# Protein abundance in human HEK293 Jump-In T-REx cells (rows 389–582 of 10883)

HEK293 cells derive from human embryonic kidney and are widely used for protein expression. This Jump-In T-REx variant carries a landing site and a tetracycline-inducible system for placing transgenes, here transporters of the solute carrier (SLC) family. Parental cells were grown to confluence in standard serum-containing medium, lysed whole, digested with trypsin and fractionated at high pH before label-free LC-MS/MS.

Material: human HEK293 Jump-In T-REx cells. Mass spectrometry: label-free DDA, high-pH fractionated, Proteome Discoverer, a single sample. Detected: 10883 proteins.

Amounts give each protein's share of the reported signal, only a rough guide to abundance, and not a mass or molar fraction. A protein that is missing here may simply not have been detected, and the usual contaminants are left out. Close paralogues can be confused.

| Rank | Gene name | Accession | Protein name | Amount (%) |
| --- | --- | --- | --- | --- |
| 389 | COPB1 | P53618 | Coatomer subunit beta | 0.051 |
| 390 | RPL9 | P32969 | Large ribosomal subunit protein uL6 | 0.051 |
| 391 | RBBP7 | Q16576 | Histone-binding protein RBBP7 | 0.051 |
| 392 | PSMC3 | P17980 | 26S proteasome regulatory subunit 6A | 0.05 |
| 393 | SNRPD2 | P62316 | Small nuclear ribonucleoprotein Sm D2 | 0.05 |
| 394 | ATP5PB | P24539 | ATP synthase peripheral stalk subunit b, mitochondrial | 0.05 |
| 395 | RPS12 | P25398 | Small ribosomal subunit protein eS12 | 0.05 |
| 396 | HADHB | P55084 | Trifunctional enzyme subunit beta, mitochondrial | 0.049 |
| 397 | PRRC2C | Q9Y520 | Protein PRRC2C | 0.049 |
| 398 | DHX30 | Q7L2E3 | ATP-dependent RNA helicase DHX30 | 0.049 |
| 399 | ACO2 | Q99798 | Aconitate hydratase, mitochondrial | 0.049 |
| 400 | DLD | P09622 | Dihydrolipoyl dehydrogenase, mitochondrial | 0.049 |
| 401 | PPID | Q08752 | Peptidyl-prolyl cis-trans isomerase D | 0.049 |
| 402 | KHDRBS1 | Q07666 | KH domain-containing, RNA-binding, signal transduction-associated protein 1 | 0.049 |
| 403 | PLEC | Q15149 | Plectin | 0.049 |
| 404 | SSRP1 | Q08945 | FACT complex subunit SSRP1 | 0.049 |
| 405 | ARCN1 | P48444 | Coatomer subunit delta | 0.049 |
| 406 | FNBP1L | Q5T0N5 | Formin-binding protein 1-like | 0.049 |
| 407 | GTPBP4 | Q9BZE4 | GTP-binding protein 4 | 0.048 |
| 408 | PRPF19 | Q9UMS4 | Pre-mRNA-processing factor 19 | 0.048 |
| 409 | HAT1 | O14929 | Histone acetyltransferase type B catalytic subunit | 0.048 |
| 410 | LMAN1 | P49257 | Protein ERGIC-53 | 0.048 |
| 411 | HSPA4L | O95757 | Heat shock 70 kDa protein 4L | 0.048 |
| 412 | NOP2 | P46087 | 28S rRNA (cytosine(4447)-C(5))-methyltransferase | 0.048 |
| 413 | FARSB | Q9NSD9 | Phenylalanine--tRNA ligase beta subunit | 0.048 |
| 414 | SUPT16H | Q9Y5B9 | FACT complex subunit SPT16 | 0.048 |
| 415 | SUPT5H | O00267 | Transcription elongation factor SPT5 | 0.048 |
| 416 | PSMA1 | P25786 | Proteasome subunit alpha type-1 | 0.048 |
| 417 | PSME1 | Q06323 | Proteasome activator complex subunit 1 | 0.048 |
| 418 | ACAT2 | Q9BWD1 | Acetyl-CoA acetyltransferase, cytosolic | 0.047 |
| 419 | RRP1B | Q14684 | Ribosomal RNA processing protein 1 homolog B | 0.047 |
| 420 | CAPRIN1 | Q14444 | Caprin-1 | 0.047 |
| 421 | PNP | P00491 | Purine nucleoside phosphorylase | 0.047 |
| 422 | ATP5F1C | P36542 | ATP synthase F(1) complex subunit gamma, mitochondrial | 0.047 |
| 423 | MACROH2A1 | O75367 | Core histone macro-H2A.1 | 0.047 |
| 424 | LRRC47 | Q8N1G4 | Leucine-rich repeat-containing protein 47 | 0.047 |
| 425 | EPB41L3 | Q9Y2J2 | Band 4.1-like protein 3 | 0.047 |
| 426 | ESYT1 | Q9BSJ8 | Extended synaptotagmin-1 | 0.047 |
| 427 | BUB3 | O43684 | Mitotic checkpoint protein BUB3 | 0.047 |
| 428 | CYB5R3 | P00387 | NADH-cytochrome b5 reductase 3 | 0.047 |
| 429 | GSR | P00390 | Glutathione reductase, mitochondrial | 0.047 |
| 430 | EIF3D | O15371 | Eukaryotic translation initiation factor 3 subunit D | 0.046 |
| 431 | PFKM | P08237 | ATP-dependent 6-phosphofructokinase, muscle type | 0.046 |
| 432 | SNRPB | P14678 | Small nuclear ribonucleoprotein-associated proteins B and B' | 0.046 |
| 433 | ACTR3 | P61158 | Actin-related protein 3 | 0.046 |
| 434 | SNRPA1 | P09661 | U2 small nuclear ribonucleoprotein A' | 0.046 |
| 435 | GRHPR | Q9UBQ7 | Glyoxylate reductase/hydroxypyruvate reductase | 0.046 |
| 436 | KRT19 | P08727 | Keratin, type I cytoskeletal 19 | 0.046 |
| 437 | SMCHD1 | A6NHR9 | Structural maintenance of chromosomes flexible hinge domain-containing protein 1 | 0.046 |
| 438 | YBX1 | P67809 | Y-box-binding protein 1 | 0.046 |
| 439 | NAA15 | Q9BXJ9 | N-alpha-acetyltransferase 15, NatA auxiliary subunit | 0.045 |
| 440 | EIF3L | Q9Y262 | Eukaryotic translation initiation factor 3 subunit L | 0.045 |
| 441 | MSH2 | P43246 | DNA mismatch repair protein Msh2 | 0.045 |
| 442 | SRSF7 | Q16629 | Serine/arginine-rich splicing factor 7 | 0.045 |
| 443 | CHD4 | Q14839 | Chromodomain-helicase-DNA-binding protein 4 | 0.045 |
| 444 | MTREX | P42285 | Exosome RNA helicase MTR4 | 0.045 |
| 445 | NOP56 | O00567 | Nucleolar protein 56 | 0.045 |
| 446 | HNRNPDL | O14979 | Heterogeneous nuclear ribonucleoprotein D-like | 0.045 |
| 447 | RPL24 | P83731 | Large ribosomal subunit protein eL24 | 0.044 |
| 448 | LARP1 | Q6PKG0 | La-related protein 1 | 0.044 |
| 449 | KARS1 | Q15046 | Lysine--tRNA ligase | 0.044 |
| 450 | ACIN1 | Q9UKV3 | Apoptotic chromatin condensation inducer in the nucleus | 0.044 |
| 451 | RPS24 | P62847 | Small ribosomal subunit protein eS24 | 0.044 |
| 452 | PSMD4 | P55036 | 26S proteasome non-ATPase regulatory subunit 4 | 0.044 |
| 453 | LRRC59 | Q96AG4 | Leucine-rich repeat-containing protein 59 | 0.044 |
| 454 | EEF1D | P29692 | Elongation factor 1-delta | 0.044 |
| 455 | ARPC2 | O15144 | Actin-related protein 2/3 complex subunit 2 | 0.043 |
| 456 | XPO1 | O14980 | Exportin-1 | 0.043 |
| 457 | MAPRE1 | Q15691 | Microtubule-associated protein RP/EB family member 1 | 0.043 |
| 458 | RCC1 | P18754 | Regulator of chromosome condensation | 0.043 |
| 459 | ACAT1 | P24752 | Acetyl-CoA acetyltransferase, mitochondrial | 0.043 |
| 460 | UQCRC2 | P22695 | Cytochrome b-c1 complex subunit 2, mitochondrial | 0.043 |
| 461 | CPNE3 | O75131 | Copine-3 | 0.043 |
| 462 | ABCE1 | P61221 | ATP-binding cassette sub-family E member 1 | 0.043 |
| 463 | PRDX3 | P30048 | Thioredoxin-dependent peroxide reductase, mitochondrial | 0.042 |
| 464 | NARS1 | O43776 | Asparagine--tRNA ligase, cytoplasmic | 0.042 |
| 465 | ALDH9A1 | P49189 | 4-trimethylaminobutyraldehyde dehydrogenase | 0.042 |
| 466 | DCTN2 | Q13561 | Dynactin subunit 2 | 0.042 |
| 467 | SOD1 | P00441 | Superoxide dismutase [Cu-Zn] | 0.042 |
| 468 | CLIC1 | O00299 | Chloride intracellular channel protein 1 | 0.042 |
| 469 | THOP1 | P52888 | Thimet oligopeptidase | 0.042 |
| 470 | SLK | Q9H2G2 | STE20-like serine/threonine-protein kinase | 0.042 |
| 471 | NACA | E9PAV3 | Nascent polypeptide-associated complex subunit alpha, muscle-specific form | 0.042 |
| 472 | RBMX | P38159 | RNA-binding motif protein, X chromosome | 0.042 |
| 473 | NDUFS2 | O75306 | NADH dehydrogenase [ubiquinone] iron-sulfur protein 2, mitochondrial | 0.042 |
| 474 | HNRNPA0 | Q13151 | Heterogeneous nuclear ribonucleoprotein A0 | 0.042 |
| 475 | ASNS | P08243 | Asparagine synthetase [glutamine-hydrolyzing] | 0.042 |
| 476 | ADAR | P55265 | Double-stranded RNA-specific adenosine deaminase | 0.041 |
| 477 | GOT1 | P17174 | Aspartate aminotransferase, cytoplasmic | 0.041 |
| 478 | NSF | P46459 | Vesicle-fusing ATPase | 0.041 |
| 479 | PSMC1 | P62191 | 26S proteasome regulatory subunit 4 | 0.041 |
| 480 | THRAP3 | Q9Y2W1 | Thyroid hormone receptor-associated protein 3 | 0.041 |
| 481 | FEN1 | P39748 | Flap endonuclease 1 | 0.041 |
| 482 | POLR2A | P24928 | DNA-directed RNA polymerase II subunit RPB1 | 0.041 |
| 483 | NNT | Q13423 | NAD(P) transhydrogenase, mitochondrial | 0.041 |
| 484 | G6PD | P11413 | Glucose-6-phosphate 1-dehydrogenase | 0.041 |
| 485 | TCERG1 | O14776 | Transcription elongation regulator 1 | 0.041 |
| 486 | PNN | Q9H307 | Pinin | 0.041 |
| 487 | PYGL | P06737 | Glycogen phosphorylase, liver form | 0.041 |
| 488 | HNRNPUL1 | Q9BUJ2 | Heterogeneous nuclear ribonucleoprotein U-like protein 1 | 0.041 |
| 489 | YWHAQ | P27348 | 14-3-3 protein theta | 0.041 |
| 490 | PSMA5 | P28066 | Proteasome subunit alpha type-5 | 0.04 |
| 491 | RPL34 | P49207 | Large ribosomal subunit protein eL34 | 0.04 |
| 492 | ANP32A | P39687 | Acidic leucine-rich nuclear phosphoprotein 32 family member A | 0.04 |
| 493 | BAZ1B | Q9UIG0 | Tyrosine-protein kinase BAZ1B | 0.04 |
| 494 | TTLL12 | Q14166 | Tubulin--tyrosine ligase-like protein 12 | 0.04 |
| 495 | IARS2 | Q9NSE4 | Isoleucine--tRNA ligase, mitochondrial | 0.04 |
| 496 | BTF3 | P20290 | Transcription factor BTF3 | 0.04 |
| 497 | SLC25A1 | P53007 | Tricarboxylate transport protein, mitochondrial | 0.04 |
| 498 | RRBP1 | Q9P2E9 | Ribosome-binding protein 1 | 0.04 |
| 499 | AFG3L2 | Q9Y4W6 | Mitochondrial inner membrane m-AAA protease component AFG3L2 | 0.04 |
| 500 | PSMD3 | O43242 | 26S proteasome non-ATPase regulatory subunit 3 | 0.04 |
| 501 | RNPEP | Q9H4A4 | Aminopeptidase B | 0.04 |
| 502 | RPL35A | P18077 | Large ribosomal subunit protein eL33 | 0.04 |
| 503 | ECPAS | Q5VYK3 | Proteasome adapter and scaffold protein ECM29 | 0.04 |
| 504 | FUBP3 | Q96I24 | Far upstream element-binding protein 3 | 0.04 |
| 505 | ATXN2L | Q8WWM7 | Ataxin-2-like protein | 0.039 |
| 506 | MDN1 | Q9NU22 | Midasin | 0.039 |
| 507 | CNDP2 | Q96KP4 | Cytosolic non-specific dipeptidase | 0.039 |
| 508 | GARS1 | P41250 | Glycine--tRNA ligase | 0.039 |
| 509 | PSMA3 | P25788 | Proteasome subunit alpha type-3 | 0.039 |
| 510 | FAU | P62861 | Ubiquitin-like FUBI-ribosomal protein eS30 fusion protein | 0.039 |
| 511 | HINT1 | P49773 | Adenosine 5'-monophosphoramidase HINT1 | 0.039 |
| 512 | EEA1 | Q15075 | Early endosome antigen 1 | 0.039 |
| 513 | NUDT5 | Q9UKK9 | ADP-sugar pyrophosphatase | 0.039 |
| 514 | IDH3A | P50213 | Isocitrate dehydrogenase [NAD] subunit alpha, mitochondrial | 0.039 |
| 515 | PSMB1 | P20618 | Proteasome subunit beta type-1 | 0.039 |
| 516 | CDC37 | Q16543 | Hsp90 co-chaperone Cdc37 | 0.039 |
| 517 | SFXN1 | Q9H9B4 | Sideroflexin-1 | 0.039 |
| 518 | CAPZB | P47756 | F-actin-capping protein subunit beta | 0.039 |
| 519 | GLRX3 | O76003 | Glutaredoxin-3 | 0.039 |
| 520 | RAB7A | P51149 | Ras-related protein Rab-7a | 0.039 |
| 521 | DIAPH1 | O60610 | Protein diaphanous homolog 1 | 0.039 |
| 522 | DNAJA1 | P31689 | DnaJ homolog subfamily A member 1 | 0.039 |
| 523 | NCAPD2 | Q15021 | Condensin complex subunit 1 | 0.039 |
| 524 | PSAP | P07602 | Prosaposin | 0.039 |
| 525 | EIF3G | O75821 | Eukaryotic translation initiation factor 3 subunit G | 0.038 |
| 526 | TOP1 | P11387 | DNA topoisomerase 1 | 0.038 |
| 527 | ALDOC | P09972 | Fructose-bisphosphate aldolase C | 0.038 |
| 528 | TMPO | P42166 | Lamina-associated polypeptide 2, isoform alpha | 0.038 |
| 529 | PUF60 | Q9UHX1 | Poly(U)-binding-splicing factor PUF60 | 0.038 |
| 530 | RPN2 | P04844 | Dolichyl-diphosphooligosaccharide--protein glycosyltransferase subunit 2 | 0.038 |
| 531 | KRT18 | P05783 | Keratin, type I cytoskeletal 18 | 0.038 |
| 532 | RPA1 | P27694 | Replication protein A 70 kDa DNA-binding subunit | 0.038 |
| 533 | RCN1 | Q15293 | Reticulocalbin-1 | 0.038 |
| 534 | ANP32B | Q92688 | Acidic leucine-rich nuclear phosphoprotein 32 family member B | 0.038 |
| 535 | BCAP31 | P51572 | B-cell receptor-associated protein 31 | 0.038 |
| 536 | RPL31 | P62899 | Large ribosomal subunit protein eL31 | 0.038 |
| 537 | PRMT1 | Q99873 | Protein arginine N-methyltransferase 1 | 0.038 |
| 538 | CCAR1 | Q8IX12 | Cell division cycle and apoptosis regulator protein 1 | 0.038 |
| 539 | CALM3 | P0DP25 | Calmodulin-3 | 0.038 |
| 540 | API5 | Q9BZZ5 | Apoptosis inhibitor 5 | 0.038 |
| 541 | DDX23 | Q9BUQ8 | Probable ATP-dependent RNA helicase DDX23 | 0.038 |
| 542 | SYNE2 | Q8WXH0 | Nesprin-2 | 0.037 |
| 543 | TPP2 | P29144 | Tripeptidyl-peptidase 2 | 0.037 |
| 544 | XRN2 | Q9H0D6 | 5'-3' exoribonuclease 2 | 0.037 |
| 545 | PRMT5 | O14744 | Protein arginine N-methyltransferase 5 | 0.037 |
| 546 | DDX42 | Q86XP3 | ATP-dependent RNA helicase DDX42 | 0.037 |
| 547 | CTPS1 | P17812 | CTP synthase 1 | 0.037 |
| 548 | VPS35 | Q96QK1 | Vacuolar protein sorting-associated protein 35 | 0.037 |
| 549 | RPL38 | P63173 | Large ribosomal subunit protein eL38 | 0.037 |
| 550 | USP5 | P45974 | Ubiquitin carboxyl-terminal hydrolase 5 | 0.037 |
| 551 | PRRC2A | P48634 | Protein PRRC2A | 0.037 |
| 552 | PPM1G | O15355 | Protein phosphatase 1G | 0.037 |
| 553 | HDGF | P51858 | Hepatoma-derived growth factor | 0.037 |
| 554 | PFKL | P17858 | ATP-dependent 6-phosphofructokinase, liver type | 0.037 |
| 555 | EWSR1 | Q01844 | RNA-binding protein EWS | 0.037 |
| 556 | CORO1C | Q9ULV4 | Coronin-1C | 0.037 |
| 557 | MDC1 | Q14676 | Mediator of DNA damage checkpoint protein 1 | 0.037 |
| 558 | ESD | P10768 | S-formylglutathione hydrolase | 0.037 |
| 559 | U2SURP | O15042 | U2 snRNP-associated SURP motif-containing protein | 0.036 |
| 560 | AP1B1 | Q10567 | AP-1 complex subunit beta-1 | 0.036 |
| 561 | CACYBP | Q9HB71 | Calcyclin-binding protein | 0.036 |
| 562 | PITPNB | P48739 | Phosphatidylinositol transfer protein beta isoform | 0.036 |
| 563 | TSR1 | Q2NL82 | Pre-rRNA-processing protein TSR1 homolog | 0.036 |
| 564 | GLOD4 | Q9HC38 | Glyoxalase domain-containing protein 4 | 0.036 |
| 565 | TES | Q9UGI8 | Testin | 0.036 |
| 566 | STMN1 | P16949 | Stathmin | 0.036 |
| 567 | SEC23IP | Q9Y6Y8 | SEC23-interacting protein | 0.036 |
| 568 | AKR1B1 | P15121 | Aldo-keto reductase family 1 member B1 | 0.036 |
| 569 | AKAP12 | Q02952 | A-kinase anchor protein 12 | 0.036 |
| 570 | PCMT1 | P22061 | Protein-L-isoaspartate(D-aspartate) O-methyltransferase | 0.036 |
| 571 | LIMA1 | Q9UHB6 | LIM domain and actin-binding protein 1 | 0.036 |
| 572 | SRP14 | P37108 | Signal recognition particle 14 kDa protein | 0.036 |
| 573 | SUB1 | P53999 | Activated RNA polymerase II transcriptional coactivator p15 | 0.036 |
| 574 | HCFC1 | P51610 | Host cell factor 1 | 0.036 |
| 575 | ACOT7 | O00154 | Cytosolic acyl coenzyme A thioester hydrolase | 0.036 |
| 576 | RNH1 | P13489 | Ribonuclease inhibitor | 0.036 |
| 577 | COPS4 | Q9BT78 | COP9 signalosome complex subunit 4 | 0.035 |
| 578 | DDX18 | Q9NVP1 | ATP-dependent RNA helicase DDX18 | 0.035 |
| 579 | INO80C | Q6PI98 | INO80 complex subunit C | 0.035 |
| 580 | PSMA6 | P60900 | Proteasome subunit alpha type-6 | 0.035 |
| 581 | LMAN2 | Q12907 | Vesicular integral-membrane protein VIP36 | 0.035 |
| 582 | CNOT1 | A5YKK6 | CCR4-NOT transcription complex subunit 1 | 0.035 |